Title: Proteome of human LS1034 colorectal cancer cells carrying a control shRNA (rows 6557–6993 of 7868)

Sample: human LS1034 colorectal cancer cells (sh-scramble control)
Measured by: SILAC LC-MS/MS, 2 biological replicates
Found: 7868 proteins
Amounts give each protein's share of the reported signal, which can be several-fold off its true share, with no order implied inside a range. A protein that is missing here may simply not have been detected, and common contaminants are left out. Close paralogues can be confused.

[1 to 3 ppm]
Gene	Accession	Protein name
A2ML1	A8K2U0	Alpha-2-macroglobulin-like protein 1
AATK	Q6ZMQ8	Serine/threonine-protein kinase LMTK1
ABHD2	P08910	Monoacylglycerol lipase ABHD2
ABHD5	Q8WTS1	1-acylglycerol-3-phosphate O-acyltransferase ABHD5
ABTB2	Q8N961	Ankyrin repeat and BTB/POZ domain-containing protein 2
ACTMAP	Q5BKX5	Actin maturation protease
ACYP2	P14621	Acylphosphatase-2
ADGRG6	Q86SQ4	Adhesion G-protein coupled receptor G6
ADNP2	Q6IQ32	Activity-dependent neuroprotector homeobox protein 2
AFG1L	Q8WV93	AFG1-like ATPase
AGGF1	Q8N302	Angiogenic factor with G patch and FHA domains 1
AGO3	Q9H9G7	Protein argonaute-3
AHCYL2	Q96HN2	Adenosylhomocysteinase 3
AKAP12	Q02952	A-kinase anchor protein 12
AKNA	Q7Z591	Microtubule organization protein AKNA
ALDH1A3	P47895	Retinaldehyde dehydrogenase 3
ALKBH2	Q6NS38	DNA oxidative demethylase ALKBH2
ALKBH6	Q3KRA9	Probable RNA/DNA demethylase ALKBH6
AMMECR1L	Q6DCA0	AMMECR1-like protein
AMPD3	Q01432	AMP deaminase 3
ANKH	Q9HCJ1	Mineralization regulator ANKH
ANKRD46	Q86W74	Ankyrin repeat domain-containing protein 46
ANKRD54	Q6NXT1	Ankyrin repeat domain-containing protein 54
ANKS6	Q68DC2	Ankyrin repeat and SAM domain-containing protein 6
ANO9	A1A5B4	Anoctamin-9
ANTXR2	P58335	Anthrax toxin receptor 2
AP1AR	Q63HQ0	AP-1 complex-associated regulatory protein
APBA3	O96018	Amyloid-beta A4 precursor protein-binding family A member 3
APOBR	Q0VD83	Apolipoprotein B receptor
APPBP2	Q92624	Amyloid protein-binding protein 2
ARB2A	Q8WUF8	Cotranscriptional regulator ARB2A
ARMC5	Q96C12	Armadillo repeat-containing protein 5
ARMCX5	Q6P1M9	Armadillo repeat-containing X-linked protein 5
ARSD	H7C327	Arylsulfatase D
ASB9	Q96DX5	Ankyrin repeat and SOCS box protein 9
ATAD3B	Q5T9A4	ATPase family AAA domain-containing protein 3B
ATG12	O94817	Ubiquitin-like protein ATG12
ATP11C	Q8NB49	Phospholipid-transporting ATPase IG
ATXN1L	P0C7T5	Ataxin-1-like
AXIN1	O15169	Axin-1
AZI2	Q9H6S1	5-azacytidine-induced protein 2
B4GALT4	O60513	Beta-1,4-galactosyltransferase 4
BAHCC1	Q9P281	BAH and coiled-coil domain-containing protein 1
BARD1	Q99728	BRCA1-associated RING domain protein 1
BBLN	Q9BUW7	Bublin coiled-coil protein
BCAS3	Q9H6U6	BCAS3 microtubule associated cell migration factor
BCOR	Q6W2J9	BCL-6 corepressor
BHMT	Q5I597	Betaine--homocysteine S-methyltransferase 1
BICDL2	A1A5D9	BICD family-like cargo adapter 2
BICRA	Q9NZM4	BRD4-interacting chromatin-remodeling complex-associated protein
BNIP2	Q12982	BCL2/adenovirus E1B 19 kDa protein-interacting protein 2
BOD1	Q96IK1	Biorientation of chromosomes in cell division protein 1
BOLA3	Q53S33	BolA-like protein 3
BORCS8	Q96FH0	BLOC-1-related complex subunit 8
BRCA2	P51587	Breast cancer type 2 susceptibility protein
BRMS1	Q9HCU9	Breast cancer metastasis-suppressor 1
BTN2A1	Q7KYR7	Butyrophilin subfamily 2 member A1
BTN3A3	O00478	Butyrophilin subfamily 3 member A3
C1orf174	Q8IYL3	UPF0688 protein C1orf174
C2CD2	Q9Y426	C2 domain-containing protein 2
C2CD6	Q53TS8	Cation channel sperm-associated targeting subunit tau
CABLES2	Q9BTV7	CDK5 and ABL1 enzyme substrate 2
CALD1	Q05682	Caldesmon
CAMLG	P49069	Guided entry of tail-anchored proteins factor CAMLG
CAP2	P40123	Adenylyl cyclase-associated protein 2
CASP10	Q92851	Caspase-10
CASP9	P55211	Caspase-9
CASTOR2	A6NHX0	Cytosolic arginine sensor for mTORC1 subunit 2
CBLC	Q9ULV8	E3 ubiquitin-protein ligase CBL-C
CCDC127	Q96BQ5	Coiled-coil domain-containing protein 127
CCDC174	Q6PII3	Coiled-coil domain-containing protein 174
CCDC82	Q8N4S0	Coiled-coil domain-containing protein 82
CCND3	P30281	G1/S-specific cyclin-D3
CD82	P27701	CD82 antigen
CDC42EP4	Q9H3Q1	Cdc42 effector protein 4
CDH23	Q9H251	Cadherin-23
CDIN1	Q9Y2V0	CDAN1-interacting nuclease 1
CDK18	Q07002	Cyclin-dependent kinase 18
CENPO	Q9BU64	Centromere protein O
CEP164	Q9UPV0	Centrosomal protein of 164 kDa
CES2	O00748	Cocaine esterase
CHD6	Q8TD26	Chromodomain-helicase-DNA-binding protein 6
CHPF2	Q9P2E5	Chondroitin sulfate glucuronyltransferase
CHSY1	Q86X52	Chondroitin sulfate synthase 1
CKAP2L	Q8IYA6	Cytoskeleton-associated protein 2-like
CLSPN	Q9HAW4	Claspin
CNKSR1	Q969H4	Connector enhancer of kinase suppressor of ras 1
CNOT6	Q9ULM6	CCR4-NOT transcription complex subunit 6
CNPY4	Q8N129	Protein canopy homolog 4
COQ10B	Q9H8M1	Coenzyme Q-binding protein COQ10 homolog B, mitochondrial
CORO2B	Q9UQ03	Coronin-2B
COX19	Q49B96	Cytochrome c oxidase assembly protein COX19
CPS1	P31327	Carbamoyl-phosphate synthase [ammonia], mitochondrial
CPTP	Q5TA50	Ceramide-1-phosphate transfer protein
CRYAB	P02511	Alpha-crystallin B chain
CTDNEP1	O95476	CTD nuclear envelope phosphatase 1
CTTNBP2	Q8WZ74	Cortactin-binding protein 2
CWF19L2	Q2TBE0	CWF19-like protein 2
DAB2	P98082	Disabled homolog 2
DCAF12	Q5T6F0	DDB1- and CUL4-associated factor 12
DCAF15	Q66K64	DDB1- and CUL4-associated factor 15
DDO	Q99489	D-aspartate oxidase
DENND4A	Q7Z401	C-myc promoter-binding protein
DERPC	P0CG12	Decreased expression in renal and prostate cancer protein
DGCR2	P98153	Integral membrane protein DGCR2/IDD
DGKZ	Q13574	Diacylglycerol kinase zeta
DHRS3	O75911	Short-chain dehydrogenase/reductase 3
DMKN	Q6E0U4	Dermokine
DNAJB2	P25686	DnaJ homolog subfamily B member 2
DNAJC22	Q8N4W6	DnaJ homolog subfamily C member 22
DNASE1L1	P49184	Deoxyribonuclease-1-like 1
DSTYK	Q6XUX3	Dual serine/threonine and tyrosine protein kinase
DTL	Q9NZJ0	Denticleless protein homolog
DTX2	Q86UW9	Probable E3 ubiquitin-protein ligase DTX2
DYNC2I2	Q96EX3	Cytoplasmic dynein 2 intermediate chain 2
EDRF1	Q3B7T1	Erythroid differentiation-related factor 1
EFCAB14	O75071	EF-hand calcium-binding domain-containing protein 14
EFCC1	Q9HA90	EF-hand and coiled-coil domain-containing protein 1
EGR1	P18146	Early growth response protein 1
ELF2	Q15723	ETS-related transcription factor Elf-2
ENO3	P13929	Beta-enolase
EPC1	Q9H2F5	Enhancer of polycomb homolog 1
EPN3	Q9H201	Epsin-3
ERC2	O15083	ERC protein 2
ERI3	O43414	ERI1 exoribonuclease 3
ERP27	Q96DN0	Endoplasmic reticulum resident protein 27
EVI5	O60447	Ecotropic viral integration site 5 protein homolog
EXTL3	O43909	Exostosin-like 3
FADS1	O60427	Acyl-CoA (8-3)-desaturase
FAM193A	P78312	Protein FAM193A
FAM8A1	Q9UBU6	Protein FAM8A1
FAM98C	Q17RN3	Protein FAM98C
FBH1	Q8NFZ0	F-box DNA helicase 1
FBXL20	Q96IG2	F-box/LRR-repeat protein 20
FBXO4	Q9UKT5	F-box only protein 4
FBXO42	Q6P3S6	F-box only protein 42
FDX2	Q6P4F2	Ferredoxin-2, mitochondrial
FEM1B	Q9UK73	Protein fem-1 homolog B
FERRY3	Q9NQ89	Ferry endosomal RAB5 effector complex subunit 3
FGD6	Q6ZV73	FYVE, RhoGEF and PH domain-containing protein 6
FHIP1A	Q05DH4	FHF complex subunit HOOK-interacting protein 1A
FKBPL	Q9UIM3	FK506-binding protein-like
FLVCR1	Q9Y5Y0	Choline/ethanolamine transporter FLVCR1
FMNL3	Q8IVF7	Formin-like protein 3
FOSL2	P15408	Fos-related antigen 2
FOXP4	Q8IVH2	Forkhead box protein P4
FYTTD1	Q96QD9	UAP56-interacting factor
GEMIN7	Q9H840	Gem-associated protein 7
GFER	P55789	FAD-linked sulfhydryl oxidase ALR
GIMAP2	Q9UG22	GTPase IMAP family member 2
GLMP	Q8WWB7	Glycosylated lysosomal membrane protein
GMEB1	Q9Y692	Glucocorticoid modulatory element-binding protein 1
GOLGA7B	Q2TAP0	Golgin subfamily A member 7B
GOLT1B	Q9Y3E0	Vesicle transport protein GOT1B
GPAT2	Q6NUI2	Glycerol-3-phosphate acyltransferase 2, mitochondrial
GPR180	Q86V85	Integral membrane protein GPR180
GPS2	Q13227	G protein pathway suppressor 2
GSTM4/GSTM1	Q03013	Glutathione S-transferase Mu 4
GTF3A	Q92664	Transcription factor IIIA
GTPBP2	Q9BX10	GTP-binding protein 2
GTPBP3	Q969Y2	5-taurinomethyluridine-[tRNA] synthase subunit GTPB3, mitochondrial
HABP4	Q5JVS0	Intracellular hyaluronan-binding protein 4
HCFC2	Q9Y5Z7	Host cell factor 2
HDAC10	Q969S8	Polyamine deacetylase HDAC10
HDAC7	Q8WUI4	Histone deacetylase 7
HDAC8	Q9BY41	Histone deacetylase 8
HDDC2	Q7Z4H3	5'-deoxynucleotidase HDDC2
HERPUD1	Q15011	Homocysteine-responsive endoplasmic reticulum-resident ubiquitin-like domain member 1 protein
HNF1B	P35680	Hepatocyte nuclear factor 1-beta
HPS5	Q9UPZ3	BLOC-2 complex member HPS5
ICE1	Q9Y2F5	Little elongation complex subunit 1
ID1	P41134	DNA-binding protein inhibitor ID-1
IFRD1	O00458	Interferon-related developmental regulator 1
IFT56	A0AVF1	Intraflagellar transport protein 56
IGFBP6	P24592	Insulin-like growth factor-binding protein 6
ILRUN	Q9H6K1	Protein ILRUN
INPP5B	P32019	Type II inositol 1,4,5-trisphosphate 5-phosphatase
INSR	P06213	Insulin receptor
INTS15	Q96N11	Integrator complex subunit 15
IRF5	Q13568	Interferon regulatory factor 5
IRS2	Q9Y4H2	Insulin receptor substrate 2
ISCA1	Q9BUE6	Iron-sulfur cluster assembly 1 homolog, mitochondrial
ITGB3	P05106	Integrin beta-3
JADE3	Q92613	Protein Jade-3
KANSL2	Q9H9L4	KAT8 regulatory NSL complex subunit 2
KAT5	Q92993	Histone acetyltransferase KAT5
KATNBL1	Q9H079	KATNB1-like protein 1
KDM4A	O75164	Lysine-specific demethylase 4A
KDM4C	Q9H3R0	Lysine-specific demethylase 4C
KHDC4	Q7Z7F0	KH homology domain-containing protein 4
KIAA0930	Q6ICG6	Uncharacterized protein KIAA0930
KIF2B	Q8N4N8	Kinesin-like protein KIF2B
KLF3	P57682	Krueppel-like factor 3
KLF5	Q13887	Krueppel-like factor 5
KLHL7	Q8IXQ5	Kelch-like protein 7
KLK1	P06870	Kallikrein-1
KPTN	Q9Y664	KICSTOR complex protein kaptin
KXD1	Q9BQD3	KxDL motif-containing protein 1
LACC1	Q8IV20	Purine nucleoside phosphorylase LACC1
LCORL	Q8N3X6	Ligand-dependent nuclear receptor corepressor-like protein
LDB1	Q86U70	LIM domain-binding protein 1
LIAS	O43766	Lipoyl synthase, mitochondrial
LIG4	P49917	DNA ligase 4
LIMCH1	Q9UPQ0	LIM and calponin homology domains-containing protein 1
LRRC37A2/LRRC37A	A6NM11	Leucine-rich repeat-containing protein 37A2
LYRM1	O43325	LYR motif-containing protein 1
LYRM2	Q9NU23	LYR motif-containing protein 2
LZTR1	Q8N653	Leucine-zipper-like transcriptional regulator 1
MACIR	Q96GV9	Macrophage immunometabolism regulator
MAP2K5	Q13163	Dual specificity mitogen-activated protein kinase kinase 5
MAP3K1	Q13233	Mitogen-activated protein kinase kinase kinase 1
MARCHF6	O60337	E3 ubiquitin-protein ligase MARCHF6
MBLAC2	Q68D91	Acyl-coenzyme A thioesterase MBLAC2
MBTPS1	Q14703	Membrane-bound transcription factor site-1 protease
MCM8	Q9UJA3	DNA helicase MCM8
MCRIP1	C9JLW8	Mapk-regulated corepressor-interacting protein 1
MED11	Q9P086	Mediator of RNA polymerase II transcription subunit 11
MEST	Q5EB52	Mesoderm-specific transcript homolog protein
MGAT3	Q09327	Beta-1,4-mannosyl-glycoprotein 4-beta-N-acetylglucosaminyltransferase
MINDY3	Q9H8M7	Ubiquitin carboxyl-terminal hydrolase MINDY-3
MKRN1/MKRN4P	Q9UHC7	E3 ubiquitin-protein ligase makorin-1
MLLT10	P55197	Protein AF-10
MMGT1	Q8N4V1	ER membrane protein complex subunit 5
MOB3A	Q96BX8	MOB kinase activator 3A
MRPL32	Q9BYC8	Large ribosomal subunit protein bL32m
MRPL54	Q6P161	Large ribosomal subunit protein mL54
MSANTD2	Q6P1R3	Myb/SANT-like DNA-binding domain-containing protein 2
MSL2	Q9HCI7	E3 ubiquitin-protein ligase MSL2
MSL3	Q8N5Y2	MSL complex subunit 3
MTFR2	Q6P444	Mitochondrial fission regulator 2
MTHFSD	Q2M296	Methenyltetrahydrofolate synthase domain-containing protein
MYBL2	P10244	Myb-related protein B
NAA80	Q93015	N-alpha-acetyltransferase 80
NAPB	Q9H115	Beta-soluble NSF attachment protein
NEIL2	Q969S2	Endonuclease 8-like 2
NEK6	Q9HC98	Serine/threonine-protein kinase Nek6
NIPA2	Q8N8Q9	Magnesium transporter NIPA2
NKD1	Q969G9	Protein naked cuticle homolog 1
NMRK1	Q9NWW6	Nicotinamide riboside kinase 1
NOXA1	Q86UR1	NADPH oxidase activator 1
NRP1	O14786	Neuropilin-1
ODAD3	A5D8V7	Outer dynein arm-docking complex subunit 3
ODC1	P11926	Ornithine decarboxylase
OGFOD2	Q6N063	2-oxoglutarate and iron-dependent oxygenase domain-containing protein 2
OTUB2	Q96DC9	Ubiquitin thioesterase OTUB2
PAAT	Q9H8K7	ATPase PAAT
PASK	Q96RG2	PAS domain-containing serine/threonine-protein kinase
PCMTD1	Q96MG8	Protein-L-isoaspartate O-methyltransferase domain-containing protein 1
PCSK6	P29122	Proprotein convertase subtilisin/kexin type 6
PDCD7	Q8N8D1	Programmed cell death protein 7
PDK1	Q15118	[Pyruvate dehydrogenase (acetyl-transferring)] kinase isozyme 1, mitochondrial
PEX13	Q92968	Peroxisomal membrane protein PEX13
PEX26	Q7Z412	Peroxisome assembly protein 26
PHF12	Q96QT6	PHD finger protein 12
PICK1	Q9NRD5	PRKCA-binding protein
PIGN	O95427	GPI ethanolamine phosphate transferase 1
PIP4K2B	P78356	Phosphatidylinositol 5-phosphate 4-kinase type-2 beta
PLCD1	P51178	1-phosphatidylinositol 4,5-bisphosphate phosphodiesterase delta-1
PLCH1	Q4KWH8	1-phosphatidylinositol 4,5-bisphosphate phosphodiesterase eta-1
PLEKHG4	Q58EX7	Puratrophin-1
PLPP3	O14495	Phospholipid phosphatase 3
PLXNA2	O75051	Plexin-A2
PMF1	Q6P1K2	Polyamine-modulated factor 1
PMM1	Q92871	Phosphomannomutase 1
POC1A	Q8NBT0	POC1 centriolar protein homolog A
PODXL2	Q9NZ53	Podocalyxin-like protein 2
POLE2	P56282	DNA polymerase epsilon subunit 2
POLG2	Q9UHN1	DNA polymerase subunit gamma-2
POLL	Q9UGP5	DNA polymerase lambda
POLR2I	P36954	DNA-directed RNA polymerase II subunit RPB9
POLR3GL	Q9BT43	DNA-directed RNA polymerase III subunit RPC7-like
POLR3H	Q9Y535	DNA-directed RNA polymerase III subunit RPC8
PPFIA3	O75145	Liprin-alpha-3
PPP3CC	P48454	Serine/threonine-protein phosphatase 2B catalytic subunit gamma isoform
PPTC7	Q8NI37	Protein phosphatase PTC7 homolog
PRKAB2	O43741	5'-AMP-activated protein kinase subunit beta-2
PRKAG2	Q9UGJ0	5'-AMP-activated protein kinase subunit gamma-2
PRMT6	Q96LA8	Protein arginine N-methyltransferase 6
PTCD2	Q8WV60	Pentatricopeptide repeat-containing protein 2, mitochondrial
PTGS2	P35354	Prostaglandin G/H synthase 2
PTPRG	P23470	Receptor-type tyrosine-protein phosphatase gamma
RAB28	P51157	Ras-related protein Rab-28
RAB3A/RAB3D	P20336	Ras-related protein Rab-3A
RAPGEF1	Q13905	Rap guanine nucleotide exchange factor 1
RBM18	Q96H35	Probable RNA-binding protein 18
RCBTB1	Q8NDN9	RCC1 and BTB domain-containing protein 1
RELB	Q01201	Transcription factor RelB
RFLNA	Q6ZTI6	Refilin-A
RFX3	P48380	Transcription factor RFX3
RFXANK	O14593	DNA-binding protein RFXANK
RGP1	Q92546	RAB6A-GEF complex partner protein 2
RIPK2	O43353	Receptor-interacting serine/threonine-protein kinase 2
RLF	Q13129	Zinc finger protein Rlf
RNASE7	Q9H1E1	Ribonuclease 7
RNASEH1	O60930	Ribonuclease H1
RNF128	Q8TEB7	E3 ubiquitin-protein ligase RNF128
RPGR	Q92834	X-linked retinitis pigmentosa GTPase regulator
RPS6KA5	O75582	Ribosomal protein S6 kinase alpha-5
RSRC1	Q96IZ7	Serine/Arginine-related protein 53
RUNDC1	Q96C34	RUN domain-containing protein 1
RUSC1	Q9BVN2	AP-4 complex accessory subunit RUSC1
SAMD4A	Q9UPU9	Protein Smaug homolog 1
SAP30	O75446	Histone deacetylase complex subunit SAP30
SARM1	Q6SZW1	NAD(+) hydrolase SARM1
SCAND1	P57086	SCAN domain-containing protein 1
SDF2	Q99470	Stromal cell-derived factor 2
SEC14L4	Q9UDX3	SEC14-like protein 4
SECISBP2L	Q93073	Selenocysteine insertion sequence-binding protein 2-like
SEMA3F	Q13275	Semaphorin-3F
SEMA4G	Q9NTN9	Semaphorin-4G
SENP6	Q9GZR1	Sentrin-specific protease 6
SERINC5	Q86VE9	Serine incorporator 5
SERPINA12	Q8IW75	Serpin A12
SETMAR	Q53H47	Histone-lysine N-methyltransferase SETMAR
SFMBT1	Q9UHJ3	Scm-like with four MBT domains protein 1
SGK3	Q96BR1	Serine/threonine-protein kinase Sgk3
SGO1	Q5FBB7	Shugoshin 1
SH3TC1	Q8TE82	SH3 domain and tetratricopeptide repeat-containing protein 1
SHPRH	Q149N8	E3 ubiquitin-protein ligase SHPRH
SHQ1	Q6PI26	Protein SHQ1 homolog
SIAH1	Q8IUQ4	E3 ubiquitin-protein ligase SIAH1
SIRPA/SIRPB1	P78324	Tyrosine-protein phosphatase non-receptor type substrate 1
SLC10A7	Q0GE19	Sodium/bile acid cotransporter 7
SLC12A8	A0AV02	Solute carrier family 12 member 8
SLC15A4	Q8N697	Solute carrier family 15 member 4
SLC17A5	Q9NRA2	Sialin
SLC25A16	P16260	Solute carrier family 25 member 16
SLC25A36	Q96CQ1	Solute carrier family 25 member 36
SLC25A39	Q9BZJ4	Mitochondrial glutathione transporter SLC25A39
SLC26A2	P50443	Sulfate transporter
SLC26A6	Q9BXS9	Solute carrier family 26 member 6
SLC2A6	Q9UGQ3	Solute carrier family 2, facilitated glucose transporter member 6
SLC30A5	Q8TAD4	Proton-coupled zinc antiporter SLC30A5
SLC30A6	Q6NXT4	Zinc transporter 6
SLC35B3	Q9H1N7	Adenosine 3'-phospho 5'-phosphosulfate transporter 2
SLC36A1	Q7Z2H8	Proton-coupled amino acid transporter 1
SLC37A1	P57057	Glucose-6-phosphate exchanger SLC37A1
SLC39A5	Q6ZMH5	Zinc transporter ZIP5
SLC49A4	Q96SL1	Solute carrier family 49 member 4
SLC5A3	P53794	Sodium/myo-inositol cotransporter
SLC7A6	Q92536	Y+L amino acid transporter 2
SLC9A8	Q9Y2E8	Sodium/hydrogen exchanger 8
SLCO4A1	Q96BD0	Solute carrier organic anion transporter family member 4A1
SLPI	P03973	Antileukoproteinase
SLX4	Q8IY92	Structure-specific endonuclease subunit SLX4
SLX4IP	Q5VYV7	Protein SLX4IP
SMCR8	Q8TEV9	Guanine nucleotide exchange protein SMCR8
SMIM26	A0A096LP01	Small integral membrane protein 26
SMYD3	Q9H7B4	Histone-lysine N-methyltransferase SMYD3
SNX13	Q9Y5W8	Sorting nexin-13
SNX14	Q9Y5W7	Sorting nexin-14
SOAT1	P35610	Sterol O-acyltransferase 1
SPATA2	Q9UM82	Spermatogenesis-associated protein 2
SPATA31C2/SPATA31C1	B4DYI2	Spermatogenesis-associated protein 31C2
SPINDOC	Q9BUA3	Spindlin interactor and repressor of chromatin-binding protein
SPRED1	Q7Z699	Sprouty-related, EVH1 domain-containing protein 1
SPRYD3	Q8NCJ5	SPRY domain-containing protein 3
SRD5A1	P18405	3-oxo-5-alpha-steroid 4-dehydrogenase 1
SREK1IP1	Q8N9Q2	Protein SREK1IP1
STARD13	Q9Y3M8	StAR-related lipid transfer protein 13
STK16	O75716	Serine/threonine-protein kinase 16
STXBP5	Q5T5C0	Syntaxin-binding protein 5
SUMO3	P55854	Small ubiquitin-related modifier 3
TAB2	Q9NYJ8	TGF-beta-activated kinase 1 and MAP3K7-binding protein 2
TAB3	Q8N5C8	TGF-beta-activated kinase 1 and MAP3K7-binding protein 3
TADA2B	Q86TJ2	Transcriptional adapter 2-beta
TAF12	Q16514	Transcription initiation factor TFIID subunit 12
TANK	Q92844	TRAF family member-associated NF-kappa-B activator
TAPT1	Q6NXT6	Transmembrane anterior posterior transformation protein 1 homolog
TARBP1	Q13395	tRNA (guanosine(18)-2'-O)-methyltransferase TARBP1
TASP1	Q9H6P5	Threonine aspartase 1
TBCEL	Q5QJ74	Tubulin-specific chaperone cofactor E-like protein
TCTN3	Q6NUS6	Tectonic-3
TEC	P42680	Tyrosine-protein kinase Tec
TECPR2	O15040	Tectonin beta-propeller repeat-containing protein 2
TEDC1	Q86SX3	Tubulin epsilon and delta complex protein 1
TFEB	P19484	Transcription factor EB
TFPT	P0C1Z6	TCF3 fusion partner
TGFB1I1	O43294	Transforming growth factor beta-1-induced transcript 1 protein
TIMP2	P16035	Metalloproteinase inhibitor 2
TINF2	Q9BSI4	TERF1-interacting nuclear factor 2
TLCD3A	Q8TBR7	TLC domain-containing protein 3A
TLCD4	Q96MV1	TLC domain-containing protein 4
TLE4/TLE1	Q04727	Transducin-like enhancer protein 4
TM2D2	Q9BX73	TM2 domain-containing protein 2
TMC6	Q7Z403	Transmembrane channel-like protein 6
TMCC1	O94876	Transmembrane and coiled-coil domains protein 1
TMEM129	A0AVI4	E3 ubiquitin-protein ligase TM129
TMEM186	Q96B77	Transmembrane protein 186
TMEM231	Q9H6L2	Transmembrane protein 231
TMEM248	Q9NWD8	Transmembrane protein 248
TMEM65	Q6PI78	Transmembrane protein 65
TNC	P24821	Tenascin
TNFRSF10D	Q9UBN6	Tumor necrosis factor receptor superfamily member 10D
TOMM40L	Q969M1	Mitochondrial import receptor subunit TOM40B
TPBG	Q13641	Trophoblast glycoprotein
TRIM36	Q9NQ86	E3 ubiquitin-protein ligase TRIM36
TRMT2B	Q96GJ1	tRNA (uracil-5-)-methyltransferase homolog B
TRPM7	Q96QT4	Transient receptor potential cation channel subfamily M member 7
TTC33	Q6PID6	Tetratricopeptide repeat protein 33
TTC39A	Q5SRH9	Tetratricopeptide repeat protein 39A
TTC7A	Q9ULT0	Tetratricopeptide repeat protein 7A
TXNIP	Q9H3M7	Thioredoxin-interacting protein
UBE3D	Q7Z6J8	E3 ubiquitin-protein ligase E3D
UBL3	O95164	Ubiquitin-like protein 3
UBOX5	O94941	RING finger protein 37
UCK1	Q9HA47	Uridine-cytidine kinase 1
UQCC4	Q4G0I0	Ubiquinol-cytochrome c reductase complex assembly factor 4
VIPR1	P32241	Vasoactive intestinal polypeptide receptor 1
VPS13D	Q5THJ4	Intermembrane lipid transfer protein VPS13D
VPS54	Q9P1Q0	Vacuolar protein sorting-associated protein 54
WDR35	Q9P2L0	WD repeat-containing protein 35
WHAMM	Q8TF30	WASP homolog-associated protein with actin, membranes and microtubules
WRAP73	Q9P2S5	WD repeat-containing protein WRAP73
XPA	P23025	DNA repair protein complementing XP-A cells
YAE1	Q9NRH1	Protein YAE1 homolog
YIPF1	Q9Y548	Protein YIPF1
YPEL5	P62699	Protein yippee-like 5
ZAP70	P43403	Tyrosine-protein kinase ZAP-70
ZBTB21	Q9ULJ3	Zinc finger and BTB domain-containing protein 21
ZBTB40	Q9NUA8	Zinc finger and BTB domain-containing protein 40
ZBTB9	Q96C00	Zinc finger and BTB domain-containing protein 9
ZCCHC4	Q9H5U6	rRNA N(6)-adenosine-methyltransferase ZCCHC4
ZDHHC17	Q8IUH5	Palmitoyltransferase ZDHHC17
ZFAND3	Q9H8U3	AN1-type zinc finger protein 3
ZFP62	Q8NB50	Zinc finger protein 62 homolog
ZFPM1	Q8IX07	Zinc finger protein ZFPM1
ZFTRAF1	P0DTL6	Zinc finger TRAF-type-containing protein 1
ZFX	P17010	Zinc finger X-chromosomal protein
ZNF267	Q14586	Zinc finger protein 267
ZNF330	Q9Y3S2	Zinc finger protein 330
ZNF428	Q96B54	Zinc finger protein 428
ZNF460	Q14592	Zinc finger protein 460
ZNF48	Q96MX3	Zinc finger protein 48
ZNF579	Q8NAF0	Zinc finger protein 579
ZNF740	Q8NDX6	Zinc finger protein 740
ZNF865	P0CJ78	Zinc finger protein 865